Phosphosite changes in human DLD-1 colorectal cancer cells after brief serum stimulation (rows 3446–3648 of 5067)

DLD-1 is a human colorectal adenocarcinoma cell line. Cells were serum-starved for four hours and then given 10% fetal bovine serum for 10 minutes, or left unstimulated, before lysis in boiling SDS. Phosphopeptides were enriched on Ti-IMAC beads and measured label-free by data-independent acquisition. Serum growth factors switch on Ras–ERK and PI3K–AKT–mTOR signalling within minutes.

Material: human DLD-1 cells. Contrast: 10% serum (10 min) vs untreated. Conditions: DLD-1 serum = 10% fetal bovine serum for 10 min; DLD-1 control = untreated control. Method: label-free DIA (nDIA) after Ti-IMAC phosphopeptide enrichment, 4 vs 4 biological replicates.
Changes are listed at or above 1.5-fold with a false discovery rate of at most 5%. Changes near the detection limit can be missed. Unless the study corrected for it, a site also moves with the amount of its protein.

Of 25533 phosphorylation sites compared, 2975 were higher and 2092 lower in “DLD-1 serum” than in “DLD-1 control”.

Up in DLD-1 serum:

| Gene name | Residue | Protein id | Protein name | Fold change | Consistent replicates |
| --- | --- | --- | --- | --- | --- |
| ZNF629 | S616 | Q9UEG4 | Zinc finger protein 629 | 2.8-fold | 4/4 |
| TECPR2 | T726 | O15040 | Tectonin beta-propeller repeat-containing protein 2 | 2.8-fold | 4/4 |
| SPEN | S623 | Q96T58 | Msx2-interacting protein | 2.8-fold | 4/4 |
| POF1B | S76 | Q8WVV4 | Protein POF1B | 2.8-fold | 4/4 |
| EGFR | S991 | P00533 | Epidermal growth factor receptor | 2.8-fold | 4/4 |
| PRAG1 | S745 | Q86YV5 | Inactive tyrosine-protein kinase PRAG1 | 2.8-fold | 4/4 |
| TATDN2 | S80 | Q93075 | 3'-5' RNA nuclease TATDN2 | 2.8-fold | 4/4 |
| SETD1A | S1078 | O15047 | Histone-lysine N-methyltransferase SETD1A | 2.8-fold | 4/4 |
| CEP135 | S356 | Q66GS9 | Centrosomal protein of 135 kDa | 2.8-fold | 4/4 |
| ZYX | S143 | Q15942 | Zyxin | 2.8-fold | 4/4 |
| PPFIBP2 | S385 | Q8ND30 | Liprin-beta-2 | 2.8-fold | 4/4 |
| CAMSAP2 | S434 | Q08AD1 | Calmodulin-regulated spectrin-associated protein 2 | 2.8-fold | 4/4 |
| RANBP2 | S1773 | P49792 | E3 SUMO-protein ligase RanBP2 | 2.8-fold | 4/4 |
| PAPSS1 | S14 | O43252 | Bifunctional 3'-phosphoadenosine 5'-phosphosulfate synthase 1 | 2.8-fold | 4/4 |
| QSER1 | S615 | Q2KHR3 | Glutamine and serine-rich protein 1 | 2.8-fold | 4/4 |
| MFSD6 | S644 | Q6ZSS7 | Major facilitator superfamily domain-containing protein 6 | 2.8-fold | 4/4 |
| ARHGEF5 | S450 | Q12774 | Rho guanine nucleotide exchange factor 5 | 2.8-fold | 4/4 |
| AKAP1 | S151 | Q92667 | A-kinase anchor protein 1, mitochondrial | 2.7-fold | 4/4 |
| AFDN | T1815 | P55196 | Afadin | 2.7-fold | 4/4 |
| RBM14 | S620 | Q96PK6 | RNA-binding protein 14 | 2.7-fold | 4/4 |
| LIMK2 | S298 | P53671 | LIM domain kinase 2 | 2.7-fold | 4/4 |
| RICTOR | T1135 | Q6R327 | Rapamycin-insensitive companion of mTOR | 2.7-fold | 4/4 |
| STXBP3 | S323 | O00186 | Syntaxin-binding protein 3 | 2.7-fold | 4/4 |
| ASH1L | T2339 | Q9NR48 | Histone-lysine N-methyltransferase ASH1L | 2.7-fold | 4/4 |
| EPB41L5 | S521 | Q9HCM4 | Band 4.1-like protein 5 | 2.7-fold | 4/4 |
| OCLN | S3 | Q16625 | Occludin | 2.7-fold | 4/4 |
| ARHGAP11A | S285 | Q6P4F7 | Rho GTPase-activating protein 11A | 2.7-fold | 4/4 |
| MISP | T172 | Q8IVT2 | Mitotic interactor and substrate of PLK1 | 2.7-fold | 4/4 |
| WBP1L | S173 | Q9NX94 | WW domain binding protein 1-like | 2.7-fold | 4/4 |
| NUMB | S361 | P49757 | Protein numb homolog | 2.7-fold | 4/4 |
| TEX2 | S295 | Q8IWB9 | Testis-expressed protein 2 | 2.7-fold | 4/4 |
| ZNF551 | S126 | Q7Z340 | Zinc finger protein 551 | 2.7-fold | 4/4 |
| PKP3 | S314 | Q9Y446 | Plakophilin-3 | 2.7-fold | 4/4 |
| PRPF40A | T948 | O75400 | Pre-mRNA-processing factor 40 homolog A | 2.7-fold | 4/4 |
| SH3KBP1 | S493 | Q96B97 | SH3 domain-containing kinase-binding protein 1 | 2.7-fold | 4/4 |
| SOWAHB | S258 | A6NEL2 | Ankyrin repeat domain-containing protein SOWAHB | 2.7-fold | 4/4 |
| RXRA | S21 | P19793 | Retinoic acid receptor RXR-alpha | 2.7-fold | 4/4 |
| VPS54 | S8 | Q9P1Q0 | Vacuolar protein sorting-associated protein 54 | 2.7-fold | 4/4 |
| WDR62 | S49 | O43379 | WD repeat-containing protein 62 | 2.7-fold | 4/4 |
| MYO1E | S1009 | Q12965 | Unconventional myosin-Ie | 2.7-fold | 4/4 |
| KIAA1217 | S1551 | Q5T5P2 | Sickle tail protein homolog | 2.7-fold | 4/4 |
| VIRMA | S1651 | Q69YN4 | Protein virilizer homolog | 2.7-fold | 4/4 |
| CHD4 | T1904 | Q14839 | Chromodomain-helicase-DNA-binding protein 4 | 2.7-fold | 4/4 |
| NEK9 | S827 | Q8TD19 | Serine/threonine-protein kinase Nek9 | 2.7-fold | 4/4 |
| DMXL1 | S864 | Q9Y485 | DmX-like protein 1 | 2.7-fold | 4/4 |
| SNTA1 | S193 | Q13424 | Alpha-1-syntrophin | 2.7-fold | 4/4 |
| SNRNP40 | T40 | Q96DI7 | U5 small nuclear ribonucleoprotein 40 kDa protein | 2.7-fold | 4/4 |
| MISP | S78 | Q8IVT2 | Mitotic interactor and substrate of PLK1 | 2.7-fold | 4/4 |
| SRCAP | T572 | Q6ZRS2 | Helicase SRCAP | 2.7-fold | 4/4 |
| TRIM28 | S473 | Q13263 | Transcription intermediary factor 1-beta | 2.7-fold | 4/4 |
| STAG2 | T1112 | Q8N3U4 | Cohesin subunit SA-2 | 2.7-fold | 4/4 |
| ZNF296 | S69 | Q8WUU4 | Zinc finger protein 296 | 2.7-fold | 4/4 |
| SAMD4B | S600 | Q5PRF9 | Protein Smaug homolog 2 | 2.7-fold | 4/4 |
| STAMBPL1 | S25 | Q96FJ0 | AMSH-like protease | 2.7-fold | 4/4 |
| MAPK8 | T183 | P45983 | Mitogen-activated protein kinase 8 | 2.7-fold | 4/4 |
| KDM2A | T713 | Q9Y2K7 | Lysine-specific demethylase 2A | 2.7-fold | 4/4 |
| PRKD3 | S216 | O94806 | Serine/threonine-protein kinase D3 | 2.7-fold | 4/4 |
| BRWD1 | S696 | Q9NSI6 | Bromodomain and WD repeat-containing protein 1 | 2.7-fold | 4/4 |
| CEP97 | S416 | Q8IW35 | Centrosomal protein of 97 kDa | 2.7-fold | 4/4 |
| HUWE1 | S3753 | Q7Z6Z7 | E3 ubiquitin-protein ligase HUWE1 | 2.7-fold | 4/4 |
| MARK2 | S40 | Q7KZI7 | Serine/threonine-protein kinase MARK2 | 2.7-fold | 4/4 |
| CEP192 | S804 | Q8TEP8 | Centrosomal protein of 192 kDa | 2.7-fold | 4/4 |
| MATR3 | S188 | P43243 | Matrin-3 | 2.7-fold | 4/4 |
| MISP | S575 | Q8IVT2 | Mitotic interactor and substrate of PLK1 | 2.7-fold | 4/4 |
| NBEAL2 | T1867 | Q6ZNJ1 | Neurobeachin-like protein 2 | 2.7-fold | 4/4 |
| RB1 | S624 | P06400 | Retinoblastoma-associated protein | 2.7-fold | 4/4 |
| TRAM2 | S346 | Q15035 | Translocating chain-associated membrane protein 2 | 2.7-fold | 4/4 |
| PPP1R18 | S195 | Q6NYC8 | Phostensin | 2.7-fold | 4/4 |
| FLNA | S2152 | P21333 | Filamin-A | 2.7-fold | 4/4 |
| AMFR | S542 | Q9UKV5 | E3 ubiquitin-protein ligase AMFR | 2.7-fold | 4/4 |
| HBS1L | S67 | Q9Y450 | HBS1-like protein | 2.7-fold | 4/4 |
| DENND4C | S1325 | Q5VZ89 | DENN domain-containing protein 4C | 2.7-fold | 4/4 |
| DLGAP5 | T329 | Q15398 | Disks large-associated protein 5 | 2.7-fold | 4/4 |
| HAUS6 | S805 | Q7Z4H7 | HAUS augmin-like complex subunit 6 | 2.7-fold | 4/4 |
| MKI67 | S3041 | P46013 | Proliferation marker protein Ki-67 | 2.7-fold | 4/4 |
| PRRC2A | S1106 | P48634 | Protein PRRC2A | 2.7-fold | 4/4 |
| STAU2 | S440 | Q9NUL3 | Double-stranded RNA-binding protein Staufen homolog 2 | 2.7-fold | 4/4 |
| BMP2K | S1107 | Q9NSY1 | BMP-2-inducible protein kinase | 2.6-fold | 4/4 |
| RPRD2 | S614 | Q5VT52 | Regulation of nuclear pre-mRNA domain-containing protein 2 | 2.6-fold | 4/4 |
| INAVA | S246 | Q3KP66 | Innate immunity activator protein | 2.6-fold | 4/4 |
| ZXDB | T753 | P98169 | Zinc finger X-linked protein ZXDB | 2.6-fold | 4/4 |
| NCL | S580 | P19338 | Nucleolin | 2.6-fold | 4/4 |
| PARP10 | S431 | Q53GL7 | Protein mono-ADP-ribosyltransferase PARP10 | 2.6-fold | 4/4 |
| MFF | T138 | Q9GZY8 | Mitochondrial fission factor | 2.6-fold | 4/4 |
| KBTBD7 | S29 | Q8WVZ9 | Kelch repeat and BTB domain-containing protein 7 | 2.6-fold | 4/4 |
| AHNAK | S3426 | Q09666 | Neuroblast differentiation-associated protein AHNAK | 2.6-fold | 4/4 |
| STAG1 | T1108 | Q8WVM7 | Cohesin subunit SA-1 | 2.6-fold | 4/4 |
| ZFYVE16 | S896 | Q7Z3T8 | Zinc finger FYVE domain-containing protein 16 | 2.6-fold | 4/4 |
| THRAP3 | S575 | Q9Y2W1 | Thyroid hormone receptor-associated protein 3 | 2.6-fold | 4/4 |
| PRCC | S114 | Q92733 | Proline-rich protein PRCC | 2.6-fold | 4/4 |
| PSME4 | S1746 | Q14997 | Proteasome activator complex subunit 4 | 2.6-fold | 4/4 |
| NUDCD1 | S388 | Q96RS6 | NudC domain-containing protein 1 | 2.6-fold | 4/4 |
| RHPN2 | S599 | Q8IUC4 | Rhophilin-2 | 2.6-fold | 4/4 |
| DISC1 | S274 | Q9NRI5 | Disrupted in schizophrenia 1 protein | 2.6-fold | 4/4 |
| SPAG9 | S203 | O60271 | C-Jun-amino-terminal kinase-interacting protein 4 | 2.6-fold | 4/4 |
| TPX2 | T264 | Q9ULW0 | Targeting protein for Xklp2 | 2.6-fold | 4/4 |
| ZNF106 | S859 | Q9H2Y7 | Zinc finger protein 106 | 2.6-fold | 4/4 |
| PPFIA1 | S150 | Q13136 | Liprin-alpha-1 | 2.6-fold | 4/4 |
| HID1 | S670 | Q8IV36 | Protein HID1 | 2.6-fold | 4/4 |
| FCHSD2 | S646 | O94868 | F-BAR and double SH3 domains protein 2 | 2.6-fold | 4/4 |
| HDGFL2 | S454 | Q7Z4V5 | Hepatoma-derived growth factor-related protein 2 | 2.6-fold | 4/4 |

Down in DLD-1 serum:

| Gene | Site | Accession | Protein name | Fold change | Consistent replicates |
| --- | --- | --- | --- | --- | --- |
| MIEF1 | S94 | Q9NQG6 | Mitochondrial dynamics protein MIEF1 | 1.8-fold | 4/4 |
| CEP170B | S1545 | Q9Y4F5 | Centrosomal protein of 170 kDa protein B | 1.8-fold | 4/4 |
| FOXK1 | S468 | P85037 | Forkhead box protein K1 | 1.8-fold | 4/4 |
| PPP1R13L | T308 | Q8WUF5 | RelA-associated inhibitor | 1.8-fold | 4/4 |
| AHNAK | S2185 | Q09666 | Neuroblast differentiation-associated protein AHNAK | 1.8-fold | 4/4 |
| PAK4 | S267 | O96013 | Serine/threonine-protein kinase PAK 4 | 1.8-fold | 4/4 |
| GOLGA2 | S37 | Q08379 | Golgin subfamily A member 2 | 1.8-fold | 4/4 |
| KIZ | S623 | Q2M2Z5 | Centrosomal protein kizuna | 1.8-fold | 4/4 |
| OSBPL11 | S181 | Q9BXB4 | Oxysterol-binding protein-related protein 11 | 1.8-fold | 4/4 |
| PRC1 | T481 | O43663 | Protein regulator of cytokinesis 1 | 1.8-fold | 4/4 |
| CAMSAP2 | S936 | Q08AD1 | Calmodulin-regulated spectrin-associated protein 2 | 1.8-fold | 4/4 |
| ESYT2 | S758 | A0FGR8 | Extended synaptotagmin-2 | 1.8-fold | 4/4 |
| MAP3K20 | S648 | Q9NYL2 | Mitogen-activated protein kinase kinase kinase 20 | 1.8-fold | 4/4 |
| ATPAF1 | S40 | Q5TC12 | ATP synthase mitochondrial F1 complex assembly factor 1 | 1.8-fold | 4/4 |
| G6PD | S8 | P11413 | Glucose-6-phosphate 1-dehydrogenase | 1.8-fold | 4/4 |
| ACBD5 | S444 | Q5T8D3 | Acyl-CoA-binding domain-containing protein 5 | 1.8-fold | 4/4 |
| RNH1 | S2 | P13489 | Ribonuclease inhibitor | 1.8-fold | 4/4 |
| MAP4 | S280 | P27816 | Microtubule-associated protein 4 | 1.8-fold | 4/4 |
| RABL6 | S492 | Q3YEC7 | Rab-like protein 6 | 1.8-fold | 4/4 |
| MAP3K20 | S268 | Q9NYL2 | Mitogen-activated protein kinase kinase kinase 20 | 1.8-fold | 4/4 |
| PDLIM2 | S134 | Q96JY6 | PDZ and LIM domain protein 2 | 1.8-fold | 4/4 |
| CAPN1 | S2 | P07384 | Calpain-1 catalytic subunit | 1.8-fold | 4/4 |
| CDK17 | S92 | Q00537 | Cyclin-dependent kinase 17 | 1.8-fold | 4/4 |
| ZNF687 | S374 | Q8N1G0 | Zinc finger protein 687 | 1.8-fold | 4/4 |
| SF3B2 | S307 | Q13435 | Splicing factor 3B subunit 2 | 1.8-fold | 4/4 |
| CAMSAP1 | S1427 | Q5T5Y3 | Calmodulin-regulated spectrin-associated protein 1 | 1.8-fold | 4/4 |
| KMT2A | S2121 | Q03164 | Histone-lysine N-methyltransferase 2A | 1.8-fold | 4/4 |
| HNRNPK | S284 | P61978 | Heterogeneous nuclear ribonucleoprotein K | 1.8-fold | 4/4 |
| ITCH | S240 | Q96J02 | E3 ubiquitin-protein ligase Itchy homolog | 1.8-fold | 4/4 |
| NOLC1 | S397 | Q14978 | Nucleolar and coiled-body phosphoprotein 1 | 1.8-fold | 4/4 |
| TAB3 | S385 | Q8N5C8 | TGF-beta-activated kinase 1 and MAP3K7-binding protein 3 | 1.8-fold | 4/4 |
| PLEC | S720 | Q15149 | Plectin | 1.8-fold | 4/4 |
| TNS3 | Y780 | Q68CZ2 | Tensin-3 | 1.8-fold | 4/4 |
| DCAF1 | S828 | Q9Y4B6 | DDB1- and CUL4-associated factor 1 | 1.8-fold | 4/4 |
| LYSMD2 | S5 | Q8IV50 | LysM and putative peptidoglycan-binding domain-containing protein 2 | 1.8-fold | 4/4 |
| DCP1A | T531 | Q9NPI6 | mRNA-decapping enzyme 1A | 1.8-fold | 4/4 |
| COBL | S47 | O75128 | Protein cordon-bleu | 1.8-fold | 4/4 |
| SIPA1L1 | S1621 | O43166 | Signal-induced proliferation-associated 1-like protein 1 | 1.8-fold | 4/4 |
| DEAF1 | S176 | O75398 | Deformed epidermal autoregulatory factor 1 homolog | 1.8-fold | 4/4 |
| DNTTIP2 | S121 | Q5QJE6 | Deoxynucleotidyltransferase terminal-interacting protein 2 | 1.8-fold | 4/4 |
| ATXN2L | S680 | Q8WWM7 | Ataxin-2-like protein | 1.8-fold | 4/4 |
| AP2M1 | T156 | Q96CW1 | AP-2 complex subunit mu | 1.8-fold | 4/4 |
| STARD13 | S411 | Q9Y3M8 | StAR-related lipid transfer protein 13 | 1.8-fold | 4/4 |
| BRCA2 | S1818 | P51587 | Breast cancer type 2 susceptibility protein | 1.8-fold | 4/4 |
| NHSL3 | S862 | Q9P206 | NHS-like protein 3 | 1.7-fold | 4/4 |
| SLBP | S23 | Q14493 | Histone RNA hairpin-binding protein | 1.7-fold | 4/4 |
| CRYBG1 | S959 | Q9Y4K1 | Beta/gamma crystallin domain-containing protein 1 | 1.7-fold | 4/4 |
| TAF6 | S653 | P49848 | Transcription initiation factor TFIID subunit 6 | 1.7-fold | 4/4 |
| RASAL2 | S641 | Q9UJF2 | Ras GTPase-activating protein nGAP | 1.7-fold | 4/4 |
| TMEM237 | S205 | Q96Q45 | Transmembrane protein 237 | 1.7-fold | 4/4 |
| TTYH3 | S496 | Q9C0H2 | Protein tweety homolog 3 | 1.7-fold | 4/4 |
| DBNL | S232 | Q9UJU6 | Drebrin-like protein | 1.7-fold | 4/4 |
| RAPGEF6 | S1494 | Q8TEU7 | Rap guanine nucleotide exchange factor 6 | 1.7-fold | 4/4 |
| PCYT1A | S343 | P49585 | Choline-phosphate cytidylyltransferase A | 1.7-fold | 4/4 |
| PCYT1A | S347 | P49585 | Choline-phosphate cytidylyltransferase A | 1.7-fold | 4/4 |
| COBL | S324 | O75128 | Protein cordon-bleu | 1.7-fold | 4/4 |
| EIF4ENIF1 | S681 | Q9NRA8 | Eukaryotic translation initiation factor 4E transporter | 1.7-fold | 4/4 |
| CNNM4 | S728 | Q6P4Q7 | Metal transporter CNNM4 | 1.7-fold | 4/4 |
| SCLT1 | S681 | Q96NL6 | Sodium channel and clathrin linker 1 | 1.7-fold | 4/4 |
| MIEF1 | T58 | Q9NQG6 | Mitochondrial dynamics protein MIEF1 | 1.7-fold | 4/4 |
| GPR39 | S430 | O43194 | G-protein coupled receptor 39 | 1.7-fold | 4/4 |
| SIPA1L1 | S1600 | O43166 | Signal-induced proliferation-associated 1-like protein 1 | 1.7-fold | 4/4 |
| USP5 | S590 | P45974 | Ubiquitin carboxyl-terminal hydrolase 5 | 1.7-fold | 4/4 |
| SIPA1L1 | S1412 | O43166 | Signal-induced proliferation-associated 1-like protein 1 | 1.7-fold | 4/4 |
| SEPTIN9 | S22 | Q9UHD8 | Septin-9 | 1.7-fold | 4/4 |
| PHACTR4 | T226 | Q8IZ21 | Phosphatase and actin regulator 4 | 1.7-fold | 4/4 |
| RBL2 | T642 | Q08999 | Retinoblastoma-like protein 2 | 1.7-fold | 4/4 |
| RBL2 | S639 | Q08999 | Retinoblastoma-like protein 2 | 1.7-fold | 4/4 |
| ATXN2L | S339 | Q8WWM7 | Ataxin-2-like protein | 1.7-fold | 4/4 |
| ZNRF2 | S135 | Q8NHG8 | E3 ubiquitin-protein ligase ZNRF2 | 1.7-fold | 4/4 |
| TMCC3 | S4 | Q9ULS5 | Transmembrane and coiled-coil domain protein 3 | 1.7-fold | 4/4 |
| KCMF1 | S2 | Q9P0J7 | E3 ubiquitin-protein ligase KCMF1 | 1.7-fold | 4/4 |
| PPHLN1 | S172 | Q8NEY8 | Periphilin-1 | 1.7-fold | 4/4 |
| SETD2 | S744 | Q9BYW2 | Histone-lysine N-methyltransferase SETD2 | 1.7-fold | 4/4 |
| TAOK1 | S965 | Q7L7X3 | Serine/threonine-protein kinase TAO1 | 1.7-fold | 4/4 |
| FANCE | S180 | Q9HB96 | Fanconi anemia group E protein | 1.7-fold | 4/4 |
| RIC1 | T992 | Q4ADV7 | Guanine nucleotide exchange factor subunit RIC1 | 1.7-fold | 4/4 |
| CDK13 | S317 | Q14004 | Cyclin-dependent kinase 13 | 1.7-fold | 4/4 |
| TRIP12 | S997 | Q14669 | E3 ubiquitin-protein ligase TRIP12 | 1.7-fold | 4/4 |
| MTUS1 | S1264 | Q9ULD2 | Microtubule-associated tumor suppressor 1 | 1.7-fold | 4/4 |
| MEF2A | S235 | Q02078 | Myocyte-specific enhancer factor 2A | 1.7-fold | 4/4 |
| SETD2 | S532 | Q9BYW2 | Histone-lysine N-methyltransferase SETD2 | 1.7-fold | 4/4 |
| ITGB5 | S770 | P18084 | Integrin beta-5 | 1.7-fold | 4/4 |
| MICALL2 | S249 | Q8IY33 | MICAL-like protein 2 | 1.7-fold | 4/4 |
| PPP1R13L | S280 | Q8WUF5 | RelA-associated inhibitor | 1.7-fold | 4/4 |
| SRSF3 | S5 | P84103 | Serine/arginine-rich splicing factor 3 | 1.7-fold | 4/4 |
| TICRR | S1334 | Q7Z2Z1 | Treslin | 1.7-fold | 4/4 |
| SOWAHB | S454 | A6NEL2 | Ankyrin repeat domain-containing protein SOWAHB | 1.7-fold | 4/4 |
| KIF13B | S1391 | Q9NQT8 | Kinesin-like protein KIF13B | 1.7-fold | 4/4 |
| BLTP3B | S935 | A0JNW5 | Bridge-like lipid transfer protein family member 3B | 1.7-fold | 4/4 |
| PNKP | S126 | Q96T60 | Bifunctional polynucleotide phosphatase/kinase | 1.7-fold | 4/4 |
| ARAP3 | S1444 | Q8WWN8 | Arf-GAP with Rho-GAP domain, ANK repeat and PH domain-containing protein 3 | 1.7-fold | 4/4 |
| WWP2 | S211 | O00308 | NEDD4-like E3 ubiquitin-protein ligase WWP2 | 1.7-fold | 4/4 |
| TJP1 | S212 | Q07157 | Tight junction protein 1 | 1.7-fold | 4/4 |
| DYRK1A | S748 | Q13627 | Dual specificity tyrosine-phosphorylation-regulated kinase 1A | 1.7-fold | 4/4 |
| ITGB4 | S1547 | P16144 | Integrin beta-4 | 1.7-fold | 4/4 |
| CEP68 | S435 | Q76N32 | Centrosomal protein of 68 kDa | 1.7-fold | 4/4 |
| SPAST | S245 | Q9UBP0 | Spastin | 1.7-fold | 4/4 |
| RBM10 | S845 | P98175 | RNA-binding protein 10 | 1.7-fold | 4/4 |
| LIMK1 | S310 | P53667 | LIM domain kinase 1 | 1.7-fold | 4/4 |
| CTNND1 | S269 | O60716 | Catenin delta-1 | 1.7-fold | 4/4 |
| NUMA1 | T2055 | Q14980 | Nuclear mitotic apparatus protein 1 | 1.7-fold | 4/4 |